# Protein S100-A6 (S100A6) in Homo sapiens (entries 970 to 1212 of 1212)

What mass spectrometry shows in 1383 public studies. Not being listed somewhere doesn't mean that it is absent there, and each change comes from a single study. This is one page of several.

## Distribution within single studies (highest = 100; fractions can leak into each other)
• gastric tumor tissue 100, gastric tumor stroma 56, gastric tumor tissue immune cells 14
• MOLM-16 cells 100, NOMO-1 cells 13
• MDA-MB-231 cells 100, MCF10A cells 76, BT-549 cells 16

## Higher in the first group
• PeS-9 (4 µM, 48 h) vs DMSO vehicle, in human 22Rv1 prostate cancer cells: 2x (n=3)
• CR-1-31-B (10 nM, 36 h) vs DMSO, in human A375 melanoma cells: 3.5x (n=4)
• CR-1-31-B (10 nM, 36 h) vs DMSO, in BRAF-inhibitor-resistant human A375R melanoma cells selected with PLX4032: 1.7x (n=4)
• BRAF-inhibitor-resistant A375R vs parental A375, both DMSO-treated, in BRAF-inhibitor-resistant human A375R melanoma cells selected with PLX4032 vs human A375 melanoma cells: 1.9x (n=4)
• RTCB knockout vs non-targeting control, both pre-treated with interferon alpha, in human A549 lung adenocarcinoma cells pre-treated with interferon alpha: 1.6x (n=4)
• bleomycin (60 ug/mL, 72 h) vs DMSO control, in human A549 lung adenocarcinoma cells: 1.8x (n=5)
• SARS-CoV-2 infection (24 h) vs uninfected, in human A549-ACE2 cells: 1.4x (n=2)
• doxycycline-induced EWSR1-FLI1 knockdown vs untreated, in human A673 Ewing sarcoma cells with doxycycline-inducible EWSR1-FLI1 shRNA: 6.4x (n=3)
• about 31-33 weeks vs about 20 weeks of gestation, in albumin-depleted amniotic fluid from pregnant women: 2.2x (n=7)
• about 31-33 weeks vs about 26 weeks of gestation, in albumin-depleted amniotic fluid from pregnant women: 1.6x (n=7)
• Alzheimer's disease vs age-matched controls, in angular gyrus of human brain, sarkosyl-insoluble fraction: 1.9x (n=44)
• SARS-CoV-2 infection vs mock, in primary human brain astrocytes cultured from healthy cortical tissue: 2.4x (n=3)
• HIV-1 and SARS-CoV-2 co-infection vs mock, in primary human brain astrocytes cultured from healthy cortical tissue: 1.5x (n=3)
• activated platelet-rich plasma vs platelet-poor plasma, in blood plasma fractions of elderly patients after depletion of abundant proteins: 12x (n=32)
• 7 days storage vs immediate processing, citrate tube, in large extracellular vesicles isolated from blood plasma of healthy adults: 26x (n=3)
• COVID-19 patients vs healthy controls, in high-abundance-protein-depleted serum from adult humans: 1.4x (n=7)
• end of surgery vs before surgery, in serum of patients undergoing elective major surgery: 3.9x (n=20)
• first postoperative day vs before surgery, in serum of patients undergoing elective major surgery: 1.5x (n=20)
• SARS-CoV-2 infection (24 h) vs mock, in human Calu-3 cells: 2.4x (n=3)
• TWS119 (7 µmol/L) vs DMSO, in chronically stimulated human primary CD8+ T cells expanded in culture: 3.2x (n=3)
• differentiated cells vs stem cells, in differentiated epithelial cells of human colon organoids grown in vitro vs stem cells of human colon organoids grown in vitro: 2.1x (n=3)
• goblet cells vs stem cells, in goblet cells of human colon organoids grown in vitro vs stem cells of human colon organoids grown in vitro: 1.5x (n=3)
• p53 and p62 double knockdown vs control shRNA, in cultured human cancer cells carrying mutant p53 R273H: 1.5x (n=2)
• embryoid body differentiation vs undifferentiated stem cells, in embryoid bodies differentiated from human HS980 embryonic stem cells vs human HS980 embryonic stem cells: 1.5x (n=3)
• Barrett's esophagus vs normal esophagus, in esophageal biopsies from humans: 4.4x (n=5)
• neoplastic parenchyma vs histologically healthy acinar parenchyma, in microdissected parenchymal regions of pancreas from pancreatic ductal adenocarcinoma patients: 22x (n=9)
• cerebral amyloid angiopathy vs non-demented controls (Braak 0-3), in frontal cortex tissue homogenates from human donors: 2.2x (n=5)
• C9ORF72 frontotemporal dementia vs control, in synaptosomes from postmortem human frontal cortex: 2.8x (n=10)
• YRDC knockdown vs control knockdown, both in high threonine medium, in human GSC456 glioblastoma stem cells: 1.4x (n=4)
• chloroquine vs untreated, in human Hap1 cells: 4.3x (n=2)
• indisulam (24 h) vs DMSO, in human HCT116 cells: 1.5x (n=6)
• 14 days on 2D polystyrene vs day 0, in CD34-positive hematopoietic stem cells from mobilized peripheral blood of healthy donors, expanded in vitro: 3.2x (n=4)
• 14 days on 3D PDMS scaffolds vs day 0, in CD34-positive hematopoietic stem cells from mobilized peripheral blood of healthy donors, expanded in vitro: 3.2x (n=4)
• PNPLA3-I148M vs wild-type PNPLA3, in human Hep3B hepatoma cells with endogenous PNPLA3 (HiBiT-tagged): 1.6x (n=8)
• PNPLA3-I148M vs wild-type PNPLA3, both treated with oleic acid for 16 h, in human Hep3B hepatoma cells with endogenous PNPLA3 (HiBiT-tagged): 1.7x (n=8)
• serum-free substitute vs fetal bovine serum at seeding, 1 week culture, in 3D spheroids of primary human hepatocytes: 1.6x (n=4)
• serum-free substitute vs fetal bovine serum at seeding, 2 weeks culture, in 3D spheroids of primary human hepatocytes: 2.2x (n=4)
• serum-free substitute vs fetal bovine serum at seeding, 3 weeks culture, in 3D spheroids of primary human hepatocytes: 2.4x (n=4)
• venetoclax-azacitidine resistant subline vs parental, in human HL-60 acute myeloid leukemia cells: 2x (n=4)
• PHD2 and GSTP1 double knockout vs control, in human HT29 colorectal cancer cells: 2.8x (n=3)
• PRDX6 siRNA vs non-targeting siRNA, in senescent cells, in ionizing radiation-induced senescent human hTERT RPE-1 cells: 2.1x (n=8)
• MERS-CoV infection (24 h) vs mock, in human Huh7 hepatoma cells: 1.4x (n=3)
• 10 µM DUBTAC A1 (48 h) vs DMSO, in human Huh7 cells: 1.8x (n=3)
• day 7 vs day 0 of differentiation, in human imBMEP-A immortalized bone marrow erythroid progenitor cells: 3.4x (n=8)
• replicative senescent vs proliferative, in NP-40-insoluble fraction of human IMR90 lung fibroblasts: 3.2x (n=4)
• replicative senescent vs proliferative, both ATP-supplemented, in NP-40-insoluble fraction of human IMR90 lung fibroblasts: 1.6x (n=4)
• replicative senescent vs proliferative, in NP-40-soluble fraction of human IMR90 lung fibroblasts: 1.9x (n=4)
• replicative senescent vs proliferative, both ATP-supplemented, in NP-40-soluble fraction of human IMR90 lung fibroblasts: 2.3x (n=4)
• replicative senescent vs proliferative, in total lysate of human IMR90 lung fibroblasts: 2x (n=4)
• Inflachromene (5 days) vs untreated, in proliferative early-passage human IMR90 lung fibroblasts: 3.2x (n=3)
• serum starvation (0.01% FBS, 1 day) vs complete medium, in proliferative early-passage human IMR90 lung fibroblasts: 2.4x (n=3)
• replicative senescence vs proliferative cells, in human IMR90 lung fibroblasts: 2x (n=4)
• induced hepatocytes vs iPSCs, both control, in induced hepatocytes differentiated from human iPSCs in culture vs human induced pluripotent stem cells: quantified only in iHep control (n=5)
• Ngn2-induced neurons (18 days) vs hiPSCs, in human hiPSC-derived Ngn2-induced neurons vs human hiPSCs: 10x (n=2)
• differentiation time point 10 vs time point 1, in human iPSC-derived NGN2-induced glutamatergic neurons: 15x (n=2)
• Crohn's disease vs healthy control, in intestinal biopsies (ileum or colon) from newly diagnosed, treatment-naive patients and healthy controls: 1.5x (n=67)
• day 17 of differentiation vs day 0, in human induced pluripotent stem cells differentiated into keratinocytes in culture: quantified only in Day 17 (n=5)
• day 3 vs day 0 of doxycycline-induced NGN3 differentiation, in human NGN3-inducible iPSC-derived neurons (NGN3m line) differentiated in culture: quantified only in Day 3 (n=3)
• chronic BRAF-inhibitor resistant vs parental, both DMSO-treated, in human K029A melanoma cells: 6.6x (n=3)
• imatinib-resistant ImR vs parental K562, both drug-free, in human K562 chronic myeloid leukemia cells and their imatinib-resistant derivative ImR: 2.1x (n=4)
• hypoxia (1% O2, 48 h) then 5-day normoxic recovery vs normoxia at day 25, in iPSC-derived kidney organoids at day 25 of differentiation: 2.2x (n=4)
• severe alcohol-related hepatitis vs healthy liver, in RIPA-soluble protein fraction of human liver tissue: 7.8x (n=11)
• alcohol-related cirrhosis vs healthy liver, in RIPA-soluble protein fraction of human liver tissue: 4.4x (n=11)
• MALAT1 knockdown vs negative control, in human LM3 hepatocellular carcinoma cells: 3.1x (n=3)
• HOTAIRM1 shRNA knockdown vs non-target shRNA, in human LN-229 glioblastoma cells stably expressing shRNA: 1.5x (n=4)
• M2 macrophages vs monocytes, in monocyte-derived myeloid cells from healthy human blood donors vs monocytes from healthy human blood donors: 1.8x (n=3)
• FGF2 (24 h) vs control, in human MCF-7 breast cancer cells: 2.4x (n=3)
• FGF4 (24 h) vs control, in human MCF-7 breast cancer cells: 2.1x (n=3)
• co-culture with neural progenitor cells vs spheroids alone, in human MCF-7 breast cancer cells FACS-sorted from 3D spheroids: 1.5x (n=4)
• NEDD4 siRNA knockdown vs control siRNA, in human MDA-MB-231 breast cancer cells: 1.5x (n=3)
• palbociclib (7 days) vs DMSO, in serum-containing medium, in human MDA-MB-231 breast cancer cells: 1.7x (n=2)
• palbociclib (7 days) vs DMSO, serum-free medium for the last 24 h, in human MDA-MB-231 breast cancer cells: 1.4x (n=3)
• radioresistant vs parental (radiosensitive), in human MDA-MB-231 triple-negative breast cancer cells: 4.2x (n=3)
• formalin-fixed paraffin-embedded vs fresh frozen preservation, in WHO grade I meningioma tumour tissue from patients: 3.9x (n=8)
• ERR1 shRNA vs scrambled shRNA, in human MIA PaCa-2 pancreatic cancer cells: 1.7x (n=3)
• RMC-7977 (168 h) vs DMSO, in human PANC-1 pancreatic cancer cells: 1.8x (n=3)
• pancreatoblastoma vs normal, in formalin-fixed paraffin-embedded pancreas tissue from people: 2.3x (n=9)
• pancreatic ductal adenocarcinoma vs normal, in formalin-fixed paraffin-embedded pancreas tissue from people: 6.9x (n=9)
• JWJ-01-306 (5 days) vs DMSO, in human pancreatic ductal adenocarcinoma cells: 1.5x (n=3)
• day 59 duct-like organoids vs day 13 pancreatic progenitors, in pancreatic cells differentiated in vitro from human embryonic stem cell line HUES8: 6.4x (n=3)
• 5 uM brequinar (7 days) vs DMSO, in human PaTu-8902 pancreatic cancer cells: 1.6x (n=3)
• PC3 prostate cancer cells vs benign RWPE-1 cells, both in MEM, in human PC3 prostate cancer cells vs human RWPE-1 benign prostate epithelial cells: 8.4x (n=3)
• signet ring carcinoma cells vs non-cancerous epithelial cells, in laser-microdissected cells from formalin-fixed prostate tissue of a patient with signet ring cell carcinoma: 4.1x (n=3)
• erythrocytes vs circulating reticulocytes, in human erythrocytes isolated from peripheral blood vs human circulating reticulocytes isolated from peripheral blood: 2.4x (n=4)
• 12 h after enzymatic dissociation vs undissociated monolayer, in human induced pluripotent stem cell-derived retinal pigment epithelium monolayers: 1.6x (n=3)
• 48 h after enzymatic dissociation vs undissociated monolayer, in human induced pluripotent stem cell-derived retinal pigment epithelium monolayers: 1.7x (n=3)
• doxycycline-induced EWSR1-FLI1 knockdown vs untreated, in human RH-1 Ewing sarcoma cells with doxycycline-inducible EWSR1-FLI1 shRNA: 3.5x (n=3)
• 10 µM TBBPS vs DMSO (8 days), in in vitro differentiated human SGBS adipocytes: 1.6x (n=4)
• ST8Sia2 siRNA silencing vs transfection reagent alone, both infected with T. cruzi, in human SH-SY5Y neuroblastoma cells infected with Trypanosoma cruzi: 3.1x (n=3)
• retinoic acid then retinoic acid plus TPA in 10% FBS for 6 days vs undifferentiated, in human SH-SY5Y neuroblastoma cells: 1.9x (n=3)
• retinoic acid then retinoic acid plus TPA in 3% FBS for 6 days vs undifferentiated, in human SH-SY5Y neuroblastoma cells: 2.2x (n=3)
• 8 weeks of resistance training vs before training, type II fibers, in pooled type II muscle fibers from skeletal muscle of men: 2.4x (n=12)
• 8 weeks of resistance training vs before training, type II fibers, in pooled type II muscle fibers from skeletal muscle of women: 2x (n=12)
• 3D culture vs 2D culture, in human SK-HEP-1 hepatocellular carcinoma cells: 1.8x (n=4)
• postoperative leakage vs no leakage, day 3 after surgery, in postoperative abdominal drain fluid from patients after pancreatic surgery: 4x (n=14)
• SW620 vs SW480 cells, in human SW620 colorectal adenocarcinoma cells vs human SW480 colorectal adenocarcinoma cells: 1.5x (n=3)
• doxycycline-induced EWSR1-FLI1 knockdown vs untreated, in human TC-32 Ewing sarcoma cells with doxycycline-inducible EWSR1-FLI1 shRNA: 1.7x (n=3)
• early-onset Alzheimer's disease vs age-matched cognitively unimpaired younger controls, in post-mortem middle temporal lobe grey matter from human donors: 2.4x (n=11)
• late-onset Alzheimer's disease vs age-matched cognitively unimpaired older controls, in post-mortem middle temporal lobe grey matter from human donors: 1.7x (n=31)
• TNF plus cycloheximide (24 h) vs before treatment, in culture supernatant of human THP-1 cells: 2.7x (n=4)
• PMA-differentiated M0 macrophages vs undifferentiated THP-1 monocytes, in PMA-differentiated human THP-1 macrophages vs human THP-1 cells: 4.8x (n=3)
• Nutlin-3a (24 h) vs DMSO, in parental cells, in human U2OS osteosarcoma cells: 1.7x (n=10)
• TBXT-inhibiting DARPin D4 vs control DARPin E3_5, both with IGFBP3 knockout, in human UM-Chor1 chordoma cells expressing Cas9: 1.6x (n=3)
• reconditioning with whole blood vs decellularized, in tissue-engineered human veins: 4.7x (n=15)
• MS chronic inactive lesion vs control white matter, in laser-microdissected formalin-fixed post-mortem human brain tissue: 9x (n=3)

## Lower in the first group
• 22Rv1 prostate cancer cells vs benign RWPE-1 cells, both in MEM, in human 22Rv1 prostate cancer cells vs human RWPE-1 benign prostate epithelial cells: 70x (n=3)
• thalidomide-degrader-resistant vs parental, in human A1847 ovarian cancer cells: 2.6x (n=4)
• EBV infection (4 days) vs uninfected, in primary B cells isolated from human peripheral blood and cultured: 1.5x (n=3)
• EBV infection (7 days) vs uninfected, in primary B cells isolated from human peripheral blood and cultured: 2x (n=3)
• EBV infection (14 days) vs uninfected, in primary B cells isolated from human peripheral blood and cultured: 3.2x (n=3)
• EBV infection (28 days) vs uninfected, in primary B cells isolated from human peripheral blood and cultured: 6.8x (n=3)
• ARDS vs healthy control, in sorted CD14++CD16- classical blood monocytes of adults: 2.2x (n=4)
• bone marrow (immature) reticulocytes vs circulating reticulocytes, in human bone marrow reticulocytes vs human circulating reticulocytes isolated from peripheral blood: 4.1x (n=4)
• triple-negative breast tumor vs matched adjacent non-tumor tissue, in surgically resected breast tissue from patients with triple-negative breast cancer: 2.5x (n=9)
• BT-549 triple-negative breast cancer cells vs non-tumorigenic MCF-10A cells, in human BT-549 breast cancer cells vs human MCF-10A breast epithelial cells: 4.7x (n=9)
• 3D culture vs 2D culture, in human C3A hepatocellular carcinoma cells: 1.6x (n=3)
• ERRα shRNA knockdown vs control shRNA, in human Caki-1 clear cell renal carcinoma cells: 1.8x (n=3)
• CHIP knockout vs wild type, both with DMSO, in human cultured cell line: 1.7x (n=3)
• HSV-1 infection 48 h vs 0 h, in human gingival fibroblasts cultured in vitro: 1.5x (n=3)
• EGFR L858R with dominant-negative p53 C-terminal fragment vs GFP with wild-type p53, in serum-free conditioned medium of human HBEC3-KT bronchial epithelial cells: 1.6x (n=3)
• BRG1 knockout after 8 months vs early time point, in human HCT116 colorectal cancer cells: 1.9x (n=2)
• HNF4A DNA-binding domain deletion vs wild type, at day 9, in hepatic progenitor cells (day 9 of differentiation) derived from human embryonic stem cells: 1.9x (n=4)
• HNF4A SUMO consensus motif mutant (K365R, D367A) vs wild type, at day 9, in hepatic progenitor cells (day 9 of differentiation) derived from human embryonic stem cells: quantified only in Day 9 WT (n=4)
• HNF4A DNA-binding domain deletion vs wild type, at day 16, in immature hepatocytes (day 16 of differentiation) derived from human embryonic stem cells: 1.6x (n=4)
• HCMV infection (72 h) vs mock, in ZAP knockout cells, in human HFF-1 foreskin fibroblasts: 1.5x (n=4)
• 50 µM mitragynine (24 h) vs DMSO vehicle, in human HT-29 colorectal adenocarcinoma cells: 1.8x (n=5)
• iPSC 201B7 vs parental dermal fibroblasts, in human induced pluripotent stem cells 201B7 vs human dermal fibroblasts HDF1388 in culture: 50x (n=3)
• aneurysm tissue without thrombus vs control aorta, in infrarenal abdominal aorta tissue from human adults: 5x (n=5)
• passage 0 vs day 17 of differentiation, in human induced pluripotent stem cells differentiated into keratinocytes in culture: 1.5x (n=5)
• erdafitinib-resistant vs parental, in human JMSU1 bladder cancer cells: 2.1x (n=3)
• TGF-β1 (72 h) vs untreated, in culture medium of human kidney PDGFRβ+ mesenchymal cells: 1.7x (n=3)
• differentiation day 3 (72 h) vs proliferating myoblasts (day -1), in immortalized human KM155C25 skeletal muscle satellite cells: 1.9x (n=3)
• differentiation day 4 (96 h) vs proliferating myoblasts (day -1), in immortalized human KM155C25 skeletal muscle satellite cells: 2.2x (n=3)
• LNCaP prostate cancer cells vs benign RWPE-1 cells, both in MEM, in human LNCaP prostate cancer cells vs human RWPE-1 benign prostate epithelial cells: quantified only in RWPE-1 MEM (n=3)
• squamous cell carcinoma vs adenocarcinoma, in early-stage non-small cell lung cancer tumours: 1.5x (n=32)
• large cell neuroendocrine carcinoma vs adenocarcinoma, in early-stage non-small cell lung cancer tumours: 2.2x (n=10)
• TGF-β1 vs untreated, in human LX-2 hepatic stellate cell line lysates: 1.8x (n=6)
• TGF-β1 vs untreated, in conditioned medium of human LX-2 hepatic stellate cell line: 1.7x (n=4)
• human plasma-like medium vs conventional DMEM, both in 2D culture, in human MCF-7 breast cancer cells: 1.7x (n=4)
• long-term estrogen-deprived (LTED) vs parental, both serum-starved and unstimulated, in human MCF7 breast cancer cells: 2.8x (n=3)
• long-term estrogen-deprived (LTED) cells in their own estrogen-free medium vs parental cells in normal medium, in human MCF7 breast cancer cells: 2.8x (n=3)
• long-term estrogen deprivation vs parental regular medium, in human MCF7 breast cancer cells: 3.2x (n=3)
• actinomycin D (18 h) vs untreated, in human MDA-MB-231 breast cancer cells: quantified only in untreated (n=5)
• BMH-21 (18 h) vs untreated, in human MDA-MB-231 breast cancer cells: 2x (n=5)
• interferon gamma (M1 polarisation) vs M-CSF-only control, in surface proteins of human monocyte-derived macrophages differentiated in culture from CD14+ blood monocytes: 1.8x (n=2)
• ONECUT2 induction with doxycycline vs uninduced, in human NCI-H510 small cell lung cancer cells with doxycycline-inducible ONECUT2: 1.6x (n=4)
• PRLX-93936 (500 nM, 10 h) vs DMSO, in human PANC-1 pancreatic cancer cells: 1.7x (n=3)
• 5 uM brequinar (24 h) vs DMSO, in human PaTu-8902 pancreatic cancer cells: 1.3x (n=3)
• prostate cancer (all five grades pooled) vs benign prostatic hyperplasia, in prostate tissue from men after radical prostatectomy: 2.4x (n=5)
• day 8 vs day 0 of neuronal induction, 2D culture, in human ReNcell neural stem cells differentiated into neurons: 1.4x (n=2)
• day 18 vs day 0 of neuronal induction, 2D culture, in human ReNcell neural stem cells differentiated into neurons: 2.4x (n=2)
• day 8 vs day 0 of neuronal induction, 3D culture, in human ReNcell neural stem cells differentiated into neurons: 1.8x (n=2)
• day 18 vs day 0 of neuronal induction, 3D culture, in human ReNcell neural stem cells differentiated into neurons: 3x (n=2)
• 6 months after non-surgical periodontal treatment vs before treatment, in saliva of adults with stage III grade C periodontitis: 2.6x (n=10)
• differentiated vs undifferentiated, wild type, in human SH-SY5Y neuroblastoma cells: 4.3x (n=3)
• heterozygous USP7 knockout vs wild type, undifferentiated, in human SH-SY5Y neuroblastoma cells: 2.1x (n=3)
• retinoic acid in 10% FBS for 6 days vs undifferentiated, in human SH-SY5Y neuroblastoma cells: 3.4x (n=3)
• differentiation for 10 days vs undifferentiated, wild type, in human SH-SY5Y neuroblastoma cells: 7.2x (n=3)
• psoriatic lesional skin vs healthy skin, in skin biopsies of human volunteers and psoriasis patients: 1.8x (n=5)
• lesional vs normally looking skin of psoriasis patients, in skin biopsies of human volunteers and psoriasis patients: 1.6x (n=5)
• 7 days after wounding vs 1 day after wounding, in full-thickness skin biopsies from leg wounds of healthy older adults: 1.5x (n=14)
• synovial sarcoma vs undifferentiated pleomorphic sarcoma, in formalin-fixed paraffin-embedded soft tissue sarcoma tumours from patients: 3.3x (n=8)
• MZ1-resistant vs parental, in human SUM159 breast cancer cells: 4.7x (n=4)
• MVA infection (12 h) vs mock-infected (12 h), in PMA-differentiated human THP-1 macrophages: 1.3x (n=2)
• MVA infection with cytosine arabinoside (12 h) vs mock-infected (12 h), in PMA-differentiated human THP-1 macrophages: 1.3x (n=2)
• 2% DMSO vs N2B27 medium without DMSO, in human naive pluripotent stem cells differentiated in 2D culture toward trophectoderm: 2.2x
• CPSF6 knockdown vs non-silencing control, both at 37 °C, in human U-2 OS osteosarcoma cells: 2.1x (n=4)
• CPSF6 knockdown vs non-silencing control, both at 32 °C, in human U-2 OS osteosarcoma cells: 2x (n=4)
• CPSF6 knockdown vs non-silencing control, both at 39 °C, in human U-2 OS osteosarcoma cells: 2x (n=4)
• TNF plus Smac mimetic plus IDN-6556 (3 h) vs untreated, in culture supernatant of human U937 cells: 2.1x (n=4)
• etoposide-resistant WERI-ETOR vs parental WERI-RB1, in human WERI-RB1 retinoblastoma cells: 2.1x (n=5)
• miR-141 overexpression vs scrambled control, in human WPMY-1 prostate stromal cells: 1.8x (n=3)

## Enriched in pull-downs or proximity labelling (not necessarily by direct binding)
• RUNX1 Leu276 peptide pull-down vs beads only, in synthetic peptide pull-downs from human A375 melanoma cell lysate: 3.1x (n=3)
• HA-ATL3 pull-down vs HA tag alone, mock-infected, in anti-HA pull-downs from human A549 cells constitutively expressing HA-tagged proteins: 14x (n=4)
• HA-calnexin pull-down vs HA tag alone, mock-infected, in anti-HA pull-downs from human A549 cells constitutively expressing HA-tagged proteins: 6.8x (n=4)
• HA-ATL3 pull-down vs HA tag alone, dengue virus 2 infected, in anti-HA pull-downs from human A549 cells constitutively expressing HA-tagged proteins: 16x (n=4)
• CD9-TurboID vs cytosolic TurboID, 60 min biotin, in streptavidin pull-downs of biotinylated proteins from CD9-knockout human A549 lung epithelial cells: quantified only in CD9 uninfected 60 min (n=3)
• CLN3-HA pull-down under starvation vs control pull-down, in anti-HA immunoprecipitates from human ARPE19 cells with doxycycline-inducible CLN3-HA: 2.7x (n=3)
• 3xFLAG-AMBRA1 pull-down vs 3xFLAG alone, both with pevonedistat, in anti-FLAG pull-downs from human BT-12 atypical teratoid rhabdoid tumor cells: 2.2x (n=5)
• cetuximab (EGFR) pull-down vs mouse IgG, CL68 cells, in immunoprecipitates from human CL68 lung adenocarcinoma cells (EGFR Del19/T790M): quantified only in CL68 EGFR (n=3)
• extracellular vesicles vs conditioned medium, in extracellular vesicles from primary human dermal fibroblasts cultured in serum-free medium vs conditioned medium of primary human dermal fibroblasts cultured in serum-free medium: 6.8x (n=3)
• V5-MOSPD2 pull-down vs untagged control pull-down, in anti-V5 nanobody pull-downs from Toxoplasma gondii ME49-infected human foreskin fibroblasts: quantified only in V5-MOSPD2 bait (n=2)
• CD47 pull-down vs control vector, in anti-HA pull-downs from human glioblastoma cells: 2.1x (n=3)
• HUWE1 pull-down vs IgG control, parental cells, in immunoprecipitates from parental human HCT116 cells: quantified only in Parental HUWE1 IP (n=3)
• CLIP1-ROS1 pull-down vs empty vector pull-down, in affinity purifications from immortalized normal human astrocytes: 2.5x (n=3)
• 3D spheroids (tumor-initiating cell enriched) vs 2D culture, in human L3.6pl pancreatic cancer cells: 2.1x (n=2)
• 3D spheroids (tumor-initiating cell enriched) vs 2D culture, in human L3.6sl pancreatic cancer cells: 1.9x (n=2)
• 1 µM XO44 probe vs no probe (DMSO only), in XO44 probe pull-downs from human MV4-11 cells: 3x (n=2)
• V5-CT45 pull-down vs V5 alone, in anti-V5 pull-downs from human OVCAR5 ovarian cancer cells: 2.3x (n=3)
• 3D spheres enriched for cancer stem cells vs adherent 2D culture, in primary high-grade serous ovarian cancer cells derived from patient ascites and cultured ex vivo: 1.9x (n=10)
• anti-gH IP of cells with wild-type gO virions vs uninfected cells, in anti-gH immunoprecipitates from human TIME microvascular endothelial cells: 5.8x (n=3)

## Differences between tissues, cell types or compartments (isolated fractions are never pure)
• embryonal carcinoma cells vs foreskin fibroblasts, in Homo sapiens: 4.8x lower (n=3)
• adipocyte-fraction EVs vs stromal vascular fraction EVs, in Homo sapiens extracellular vesicles: 2.9x lower (n=11)
• primary adipocytes vs stromal vascular fraction, in Homo sapiens: 11x higher (n=7)
• EV-rich SEC fraction vs bulk protein SEC fraction, in Homo sapiens ascites: 2.7x higher (n=12)
• blood outgrowth endothelial cells vs umbilical vein endothelial cells, both untreated, in Homo sapiens: 1.9x higher (n=3)
• CAF secretome vs colorectal cancer cell secretome, in Homo sapiens culture medium: 1.3x lower (n=9)
• MAIT cells vs non-MAIT CD3+ T cells, in FACS-sorted T cell populations from peripheral blood of healthy adult volunteers: 2.3x higher (n=3)
• nucleus vs cytosol, resting cells, in Homo sapiens CD4+ T cells: 5.2x lower (n=3)
• membrane/organelle fraction vs cytosol, resting cells, in Homo sapiens CD4+ T cells: 3.8x lower (n=3)
• CD8+ T cells vs B cells, in Homo sapiens: 2.3x higher (n=4)
• isolated cerebral vessels vs bulk cortical tissue, in cortical brain tissue of healthy adult humans: 2.8x higher (n=4)
• extracellular vesicles vs input CSF, in Homo sapiens cerebrospinal fluid: 2.8x higher (n=2, technical repeats)
• embryonic stem cells vs foreskin fibroblasts, in Homo sapiens: 250x lower (n=3)
• FOXJ1-positive vs FOXJ1-negative epithelium, in laser-microdissected epithelial cells from human fallopian tube lesions and high-grade serous carcinoma: 1.7x higher (n=25)
• fibroblasts vs embryonic stem cells, in Homo sapiens: 15x higher (n=3)
• fibroblasts vs iPSCs, in Homo sapiens: 15x higher (n=3)
• foreskin fibroblasts vs H9 embryonic stem cells, in Homo sapiens: 14x higher (n=3)
• foreskin fibroblasts vs HS980 embryonic stem cells, in Homo sapiens: 13x higher (n=3)
• nuclear vs cytoplasmic fraction, mock-infected, in Homo sapiens foreskin fibroblasts: 24x lower (n=3)
• tumor cell regions vs cancer-associated fibroblast regions, in Homo sapiens: 1.8x higher (n=3)
• red HAVOC partition vs bulk section, in FFPE IDH-wild-type glioblastoma tissue sections: 1.9x lower (n=3)
• yellow vs red HAVOC partition, in FFPE IDH-wild-type glioblastoma tissue sections: 1.7x higher (n=3)
• HBMEC/ciB vs hCMEC/D3 plasma membrane, in Homo sapiens plasma membrane: 1.7x higher (n=3)
• HCT116 vs HCT15 cells, both with BSA vehicle, in Homo sapiens: 5.9x higher (n=6)
• hepatic stellate cells vs hepatocytes, in Homo sapiens: quantified only in Stellate cells (n=3)
• HepG2 cells vs PH5CH hepatocytes, in Homo sapiens: 37x lower (n=3)
• HT-29 cells vs iPSCs, in Homo sapiens: 4x higher (n=3)
• KURAMOCHI vs OVSAHO cells, in Homo sapiens: 2.2x lower (n=6)
• KURAMOCHI vs CAOV3 cells, in Homo sapiens: 7.5x lower (n=6)
• monocytes vs CD8+ T cells, in Homo sapiens: 5.1x higher (n=4)
• extracellular vesicle fraction vs soluble factor fraction, in serum-free conditioned medium of human MRC5 lung fibroblasts: 2.7x lower (n=5)
• ductal organoids vs exocrine tissue, in Homo sapiens: 100x higher (n=2)
• islets vs exocrine tissue, non-pregnant, in Homo sapiens: 1.9x lower (n=6)
• PC3 vs 22RV1 cells, both vehicle controls in full medium, in Homo sapiens: 8.3x higher (n=2)
• red blood cells vs dermal interstitial fluid, in Homo sapiens: 7.2x higher (n=5)
• RKO cells vs iPSCs, in Homo sapiens: 13x higher (n=3)
• SCC-25 cells vs HSC-6 cells, in Homo sapiens: 1.5x lower (n=3)
• small extracellular vesicles vs cell lysate, in human SW480 colorectal cancer cells: 3.3x higher (n=3)
• large extracellular vesicles vs cell lysate, in human SW480 colorectal cancer cells: 3.1x higher (n=3)
• small membrane-bound remnants vs cell lysate, in human SW480 colorectal cancer cells: 2.1x higher (n=3)
• small extracellular vesicles vs cell lysate, in human SW620 colorectal cancer cells: 2.8x higher (n=3)
• large extracellular vesicles vs cell lysate, in human SW620 colorectal cancer cells: 2.7x higher (n=3)
• small membrane-bound remnants vs cell lysate, in human SW620 colorectal cancer cells: 2.7x higher (n=3)
• U-937 cells vs Jurkat cells, in Homo sapiens: 8.4x higher (n=3, technical repeats)
• whole adipose tissue vs stromal vascular fraction, in Homo sapiens: 2.9x lower (n=7)
• white matter vs cortex in control brain, in laser-microdissected formalin-fixed post-mortem human brain tissue: 12x higher (n=3)

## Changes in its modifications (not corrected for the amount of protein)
• K26 acetylation (P06703): HDAC2 knockout with catalytically inactive HDAC2 vs wild type, in human HAP1 cells: 1.7x lower (n=3)
• K47 acetylation (P06703): HDAC2 knockout with catalytically inactive HDAC2 vs wild type, in human HAP1 cells: 1.5x lower (n=3)
• S46 phosphorylation (P06703): vvDD-IL2 vaccinia virus infection vs mock, in human PANC-1 pancreatic carcinoma cells: 1.6x lower (n=4)